# Tpm1 Tropomyosin alpha-1 chain in Mus musculus (entries 1 to 267 of 535)

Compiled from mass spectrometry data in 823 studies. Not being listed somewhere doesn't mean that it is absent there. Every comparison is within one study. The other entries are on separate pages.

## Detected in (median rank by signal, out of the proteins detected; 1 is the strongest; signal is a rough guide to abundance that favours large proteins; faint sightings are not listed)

large intestine: #6 of 7300 (1 study)
superior mesenteric artery: #4 of 2400 (1 study)
stomach: #8 of 7700 (3 studies, 6 to 8)
seminal vesicle: #3 of 560 (1 study)
left ventricle: #9 of 4700 (6 studies, 4 to 59)
right ventricle: #10 of 4800 (4 studies, 5 to 32)
diaphragm: #11 of 6100 (1 study)
circle of Willis: #9 of 4000 (1 study)
quadriceps muscle: #8 of 3100 (3 studies, 7 to 14)
muscle: #9 of 3500 (3 studies, 6 to 18)
cecum: #11 of 4200 (1 study)
small cell lung cancer cells: #13 of 5700 (1 study)
gastrocnemius muscle: #8 of 2300 (8 studies, middle half 7 to 9)
cardiac outflow tract: #15 of 6200 (1 study)
tibialis anterior muscle: #8 of 1900 (4 studies, 8 to 11)
skin fibroblasts: #16 of 5400 (1 study)
triceps brachii muscle: #10 of 2000 (1 study)
heart: #13 of 3300 (39 studies, middle half 8 to 31)
skeletal muscle: #12 of 3000 (18 studies, middle half 6 to 32)
aorta: #14 of 3600 (5 studies, 8 to 100)
skeletal muscle fibers: #9 of 1500 (3 studies, 5 to 12)
pancreatic cancer cells: #22 of 7100 (1 study)
calvarial osteoblasts: #19 of 4800 (1 study)
tenocytes: #23 of 6200 (1 study)
colon: #18 of 3400 (11 studies, middle half 10 to 32)
intestinal smooth muscle: #10 of 960 (1 study)
cardiac endothelial cells: #15 of 2100 (1 study)
forepaw: #15 of 1800 (1 study)
lung fibroblasts: #32 of 7100 (1 study)
heart left ventricle: #18 of 2200 (7 studies, 3 to 460)
neuroblastoma tumor: #36 of 8200 (2 studies, 35 to 36)
thoracic aorta: #26 of 4400 (2 studies, 19 to 33)
distal colon: #32 of 6000 (1 study)
aortic root: #22 of 2400 (1 study)
rectus femoris muscle: #24 of 2700 (1 study)
kidney medullary cells: #31 of 4200 (1 study)
cardiomyocytes: #19 of 1600 (4 studies, 9 to 330)
soleus muscle: #26 of 2500 (8 studies, middle half 20 to 45)
ovary: #44 of 6900 (2 studies, 42 to 47)
lung adenocarcinoma cells: #41 of 5500 (1 study)
heart infarct border zone: #30 of 2900 (1 study)
sublingual gland: #36 of 3900 (1 study)
small intestine: #43 of 5200 (3 studies, 11 to 78)
prostate: #34 of 3100 (2 studies, 31 to 37)
muscle-tendon junction: #37 of 3400 (1 study)
embryonic fibroblasts: #44 of 4700 (25 studies, middle half 16 to 140)
pericytes: #46 of 5000 (1 study)
ileum: #40 of 3800 (2 studies, 12 to 69)
renal proximal tubule cells: #30 of 2000 (1 study)
iKras PDAC cells: #48 of 5100 (1 study)
RIL-175 cells: #35 of 1900 (1 study)
posterior presomitic mesoderm: #70 of 7400 (1 study)
aortic arch: #34 of 1700 (3 studies, 20 to 160)
cochlea: #31 of 1300 (1 study)
proximal colon: #70 of 5900 (1 study)
jejunum: #64 of 4500 (4 studies, 26 to 530)
extensor digitorum longus muscle: #39 of 1600 (1 study)
right atrium: #72 of 5500 (2 studies, 15 to 130)
C2C12 myotubes: #60 of 3700 (4 studies, 51 to 280)
pelvis: #81 of 6100 (1 study)
hepatoma cells: #110 of 8600 (1 study)
left atrium: #88 of 5300 (2 studies, 26 to 150)
mIMCD-3 cells: #86 of 5100 (2 studies, 35 to 140)
colon (Mus musculus with Citrobacter rodentium): #89 of 4700 (1 study)
cecal submucosal edema: #59 of 2100 (1 study)
anterior presomitic mesoderm: #120 of 7500 (1 study)
KP-1 cells: #81 of 3600 (1 study)
humerus: #22 of 240 (1 study)
3T3-L1 adipocytes: #80 of 3000 (1 study)
lung: #110 of 5000 (20 studies, middle half 58 to 550)
middle cerebral artery: #50 of 1100 (1 study)
fibroblasts: #120 of 6400 (2 studies, 36 to 210)
glomeruli: #160 of 9700 (1 study)
embryonic heart ventricle: #37 of 500 (1 study)
mesangial cells: #99 of 3500 (1 study)
somites: #150 of 7500 (1 study)
plantaris muscle: #30 of 300 (1 study)
Pfa1 embryonic fibroblasts: #77 of 1900 (1 study)
flexor digitorum brevis muscle: #72 of 1700 (1 study)
muscle stem cells: #140 of 5900 (2 studies)
forearm bone: #150 of 6400 (1 study)
spinal cord neural stem cells: #140 of 5400 (1 study)
E0771 cells: #150 of 6000 (1 study)
leukemia stem cells: #150 of 6100 (2 studies, 61 to 240)
kidney glomerulus: #180 of 8800 (1 study)
MC3T3 cells: #43 of 480 (1 study)
granulosa cells: #110 of 3200 (1 study)
skin: #100 of 2600 (4 studies, 22 to 320)
subcutaneous white adipose tissue: #160 of 6100 (3 studies, 77 to 1700)
intestinal epithelial cells: #170 of 7300 (1 study)
Pfa1 cells: #130 of 4100 (1 study)
LM3 cells: #160 of 5800 (1 study)
forebrain: #150 of 4700 (2 studies, 33 to 260)
cortico-hippocampal neurons: #130 of 3800 (1 study)
colonic mucus: #86 of 1500 (1 study)
abscess interface (Mus musculus with Staphylococcus aureus): #110 of 2200 (1 study)
bone marrow: #180 of 5700 (2 studies, 130 to 240)
small mesenteric artery: #82 of 1100 (1 study)
KPK cells: #160 of 3700 (1 study)
intestine: #200 of 6000 (4 studies, 7 to 480)
gonadal adipose tissue: #220 of 6400 (1 study)
submandibular gland: #170 of 3900 (1 study)
pancreatic epithelial cells: #200 of 5400 (1 study)
podocytes: #210 of 5500 (2 studies, 6 to 410)
pulmonary artery smooth muscle cells: #140 of 2200 (1 study)
γδT17 cells: #230 of 6100 (1 study)
cortical astrocytes: #180 of 3900 (2 studies, 38 to 330)
intestinal dendritic cells: #72 of 580 (1 study)
kidney cortex: #130 of 1800 (1 study)
LLC cells: #230 of 5500 (1 study)
C2C12 myoblasts: #130 of 1700 (1 study)
sciatic nerve: #200 of 3900 (2 studies, 61 to 340)
CLU177 cells: #210 of 4100 (1 study)
motor cortex: #150 of 2100 (1 study)
spleen: #240 of 5400 (9 studies, middle half 170 to 440)
kidney abscess (Mus musculus with Staphylococcus aureus): #160 of 2100 (1 study)
glomerulus: #230 of 4100 (4 studies, 70 to 290)
gonadal white adipocytes: #330 of 7600 (1 study)
C2C12 cells: #340 of 7200 (1 study)
epididymal white adipose tissue: #280 of 4800 (5 studies, 190 to 380)
ear dermis: #180 of 2000 (1 study)
NIH-3T3 cells: #270 of 4600 (8 studies, middle half 70 to 560)
mast cells: #330 of 6600 (1 study)
primary myoblasts: #290 of 5000 (2 studies, 200 to 390)
MPC3 cells: #210 of 2500 (1 study)
alveolar type 2 cells: #260 of 3700 (1 study)
intestinal villus: #140 of 1000 (1 study)
intestinal crypt (Paneth cell-enriched): #140 of 1000 (1 study)
cultured microglia: #370 of 7000 (1 study)
Y1 cells: #270 of 3400 (1 study)
hematopoietic progenitor cells: #380 of 6600 (1 study)
muscle satellite cells: #250 of 2700 (1 study)
B16 cells: #360 of 5600 (1 study)
type II pneumocytes: #200 of 1600 (1 study)
Paneth cells (Mus musculus with Salmonella enterica): #330 of 4600 (1 study)
lens fiber cells: #240 of 2300 (1 study)
reprogrammed hepatocytes: #310 of 3800 (1 study)
blood myeloid cells: #390 of 6000 (1 study)
frontal cortex: #330 of 4200 (3 studies, 110 to 740)
Paneth cells: #340 of 4600 (1 study)
pluripotent stem cells: #430 of 7000 (1 study)
brown adipose tissue: #320 of 3800 (12 studies, middle half 170 to 920)
MEF cells: #370 of 5100 (1 study)
lung tumor-derived cells: #220 of 1800 (1 study)
Th2 cells: #440 of 7100 (1 study)
intestinal crypts: #320 of 3800 (2 studies, 23 to 620)
AML12 cells: #390 of 5600 (2 studies, 350 to 430)
gastric epithelial cells: #350 of 4400 (1 study)
femur: #320 of 3700 (2 studies, 250 to 400)
lung tumor: #380 of 5000 (2 studies, 33 to 720)
back skin dermis: #230 of 1900 (1 study)
pancreatic cancer organoids: #390 of 5100 (1 study)
Purkinje cells: #280 of 2600 (1 study)
pancreatic ductal adenocarcinoma xenograft (Homo sapiens with Mus musculus): #300 of 2800 (1 study)
astrocytes: #470 of 6800 (2 studies, 270 to 660)
thymus: #510 of 7800 (3 studies, 400 to 1800)
brainstem: #400 of 5000 (2 studies, 350 to 460)
spinal cord: #340 of 3300 (6 studies, 130 to 800)
testis: #440 of 5500 (8 studies, middle half 300 to 950)
BMA3.1A7 cells: #440 of 5500 (1 study)
mammary tumor cells: #320 of 2800 (2 studies, 230 to 400)
hippocampal neurons: #520 of 7300 (2 studies, 320 to 720)
tendon: #330 of 3000 (2 studies, 140 to 530)
striatum: #430 of 4700 (11 studies, middle half 300 to 470)
cerebral microvessels: #300 of 2300 (1 study)
cultured hippocampal neurons: #430 of 4400 (1 study)
heart endothelial cells: #190 of 820 (1 study)
GT1-7 cells: #400 of 3700 (1 study)
midbrain: #490 of 5100 (1 study)
kidney: #500 of 5100 (23 studies, middle half 280 to 740)
hypothalamus: #440 of 3900 (9 studies, middle half 310 to 690)
pancreatic islets: #550 of 5700 (6 studies, 130 to 2100)
hippocampus: #470 of 4100 (43 studies, middle half 370 to 900)
tail tendon: #360 of 2300 (1 study)
prefrontal cortex: #570 of 5600 (4 studies, 480 to 4100)
lymph node fibroblastic reticular cells: #410 of 2800 (1 study)
TtT/GF cells: #350 of 2000 (1 study)
cortical thymic epithelial cells: #430 of 2900 (1 study)
brain endothelial cells: #480 of 3700 (6 studies, 48 to 1100)
Hepa 1-6 cells: #700 of 7800 (1 study)
head: #610 of 5800 (1 study)
adipose tissue: #660 of 6500 (1 study)
brain: #550 of 4400 (42 studies, middle half 310 to 1100)
neural progenitor cells: #570 of 4600 (2 studies, 130 to 1000)
cerebellum: #510 of 3600 (11 studies, middle half 440 to 850)
carotid artery: #150 of 300 (1 study)
RAW264.7 cells: #610 of 5100 (4 studies, 290 to 2700)
dentate gyrus: #530 of 3800 (2 studies, 430 to 620)
mammary xenograft tumor (Homo sapiens with Mus musculus): #770 of 8100 (1 study)
IMG microglial cells: #830 of 8100 (1 study)
corpus callosum: #660 of 5100 (2 studies, 440 to 880)
macrophages: #700 of 5500 (2 studies, 87 to 1300)
skeletal muscle endothelial cells: #270 of 810 (1 study)
bEnd.3 cells: #710 of 5300 (2 studies, 640 to 780)
MIN6 cells: #910 of 8300 (1 study)
CD8+ T cells: #820 of 6700 (11 studies, middle half 410 to 1600)
osteoclasts: #580 of 3400 (1 study)
bone marrow neutrophils: #640 of 4000 (3 studies, 540 to 1600)
J774A.1 cells: #780 of 5900 (1 study)
olfactory bulb: #710 of 4800 (2 studies, 480 to 940)
embryonic stem cells: #750 of 4900 (24 studies, middle half 500 to 1800)
cerebral cortex: #730 of 4500 (15 studies, middle half 540 to 920)
nucleus pulposus: #720 of 4300 (1 study)
embryonic cerebral cortex: #880 of 6200 (2 studies, 310 to 1500)
cortical projection neurons: #420 of 1400 (1 study)
B16-F10 cells: #980 of 7400 (1 study)
retina: #790 of 4500 (8 studies, middle half 580 to 890)
calvaria: #820 of 4600 (1 study)
nucleus accumbens: #530 of 1900 (3 studies, 340 to 680)
blood plasma: #430 of 1200 (4 studies, 160 to 950)
cerebrospinal fluid: #540 of 1900 (4 studies, 420 to 1100)
cancer-associated fibroblasts: #950 of 5500 (1 study)
NCU10K cells: #770 of 3600 (1 study)
thalamus: #940 of 5200 (2 studies, 840 to 1100)
ventral tegmental area: #770 of 3200 (1 study)
bone marrow-derived macrophages (Mus musculus with Mycobacterium avium): #640 of 2100 (1 study)
liver sinusoidal endothelial cells: #1100 of 6500 (1 study)
mini-oocytes: #1100 of 6000 (1 study)
reticulocytes: #620 of 2000 (1 study)
glomerular endothelial cells: #890 of 4000 (1 study)
ML-1 cells: #1200 of 7000 (1 study)
colon epithelial cells: #1100 of 5800 (4 studies, 460 to 2800)
blood basophils: #860 of 3700 (1 study)
subcutaneous adipose tissue: #1100 of 6200 (2 studies, 61 to 2200)
trachea: #510 of 1300 (1 study)
embryo head: #1200 of 7400 (1 study)
kidney tubules: #1100 of 6100 (2 studies)
bone marrow-derived macrophages: #1100 of 6100 (9 studies, middle half 630 to 1300)
cortical neurons (Mus musculus with West Nile virus): #1000 of 4800 (1 study)
primary hepatocytes: #1000 of 4900 (2 studies, 380 to 1700)
peritoneal macrophages: #1200 of 6800 (1 study)
intestinal organoids: #1100 of 5300 (2 studies, 630 to 1600)
spinal cord stem cell cultures: #1100 of 4900 (1 study)
liver: #1100 of 5000 (76 studies, middle half 550 to 1600)
cortical neurons: #1200 of 5500 (7 studies, 490 to 2500)
splenic red pulp macrophages: #1300 of 6400 (1 study)
hippocampal CA pyramidal cell layer: #1000 of 3800 (1 study)
Neuro-2a cells: #1400 of 6900 (3 studies, 720 to 3000)
hepatocytes: #1200 of 5300 (4 studies, 210 to 1900)
Th17 cells: #1200 of 4600 (2 studies, 410 to 1900)
colon enterocytes: #670 of 1500 (1 study)
ventral mesencephalon: #670 of 1500 (1 study)
sperm: #1100 of 4200 (3 studies, 1100 to 1600)
neural stem cells: #1100 of 4000 (3 studies, 150 to 5100)
dentate gyrus granule cell layer: #1100 of 3700 (1 study)
blood progenitor cells: #1600 of 8300 (1 study)
lung endothelial cells: #560 of 900 (1 study)
microglia: #1400 of 6000 (9 studies, middle half 1200 to 1900)
lung neutrophils: #1200 of 4000 (2 studies, 160 to 2200)
cortical cultures: #970 of 2700 (2 studies, 590 to 1300)
colon crypt stem cells: #760 of 1600 (1 study)
visceral adipose tissue: #1500 of 6300 (2 studies, 440 to 2600)
BV-2 cells: #1500 of 6000 (5 studies, 110 to 3000)
small intestine epithelium: #1200 of 4200 (2 studies, 1100 to 1400)
colon absorptive progenitor cells: #780 of 1600 (1 study)
mixed forebrain culture: #1100 of 3300 (1 study)
gonadal white adipose tissue: #630 of 1000 (1 study)
immortalized bone marrow-derived macrophages: #1400 of 4800 (4 studies, 580 to 1800)
pancreas: #1700 of 7000 (3 studies, 1000 to 2000)
spinal cord macrophages: #1800 of 8400 (1 study)
cortex: #1200 of 3400 (4 studies, 320 to 2400)
RAW264.7 cells (Mus musculus with Streptococcus suis): #1100 of 2800 (1 study)
medial forebrain bundle: #780 of 1500 (1 study)
caudate putamen: #780 of 1500 (1 study)
forebrain excitatory neurons: #1400 of 4700 (1 study)
AML cells: #1600 of 5600 (1 study)
T cells: #1500 of 5100 (4 studies, 380 to 2000)